Mus musculus Mgam2-ps (Sucrase-isomaltase, intestinal)

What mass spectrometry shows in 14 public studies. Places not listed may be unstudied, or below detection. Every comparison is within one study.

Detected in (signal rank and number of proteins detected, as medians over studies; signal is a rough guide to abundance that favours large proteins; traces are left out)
feces  no. 60 of 140 (1 study)
feces (microbial community with Mus musculus)  no. 170 of 530 (2 studies, 160 to 180)
feces (Mus musculus with microbial community)  no. 110 of 170 (1 study)
intestine  no. 1200 of 6000 (4 studies, 490 to 2200)
intestinal epithelial cells  no. 1600 of 7300 (1 study)
small intestine epithelium  no. 1500 of 4900 (1 study)
distal colon  no. 1700 of 6000 (1 study)
proximal colon  no. 1700 of 5900 (1 study)
ileum  no. 2100 of 6100 (1 study)
small intestine  no. 3000 of 5200 (1 study)
forearm bone  no. 3700 of 6400 (1 study)
pelvis  no. 4100 of 6100 (1 study)
large intestine  no. 4800 of 7300 (1 study)

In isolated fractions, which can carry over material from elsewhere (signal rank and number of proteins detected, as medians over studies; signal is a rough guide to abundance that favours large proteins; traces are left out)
intestine, integral membranes  no. 440 of 1900 (1 study)
intestinal organoids, mitochondria  no. 640 of 2700 (1 study)